**JEQ12_017542, Annexin in Ovis aries [A0A6P3YIG9]**

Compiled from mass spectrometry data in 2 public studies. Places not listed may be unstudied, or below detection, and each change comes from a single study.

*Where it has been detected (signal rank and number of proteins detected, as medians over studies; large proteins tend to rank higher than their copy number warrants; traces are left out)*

- liver — rank 1000 of 4800 (1 study)

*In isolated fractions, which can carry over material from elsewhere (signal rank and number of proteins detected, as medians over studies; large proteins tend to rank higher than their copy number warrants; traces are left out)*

- amniotic epithelial cells, microvesicle-depleted culture medium — rank 160 of 2100 (1 study)
- amniotic epithelial cells, culture medium — rank 190 of 2400 (1 study)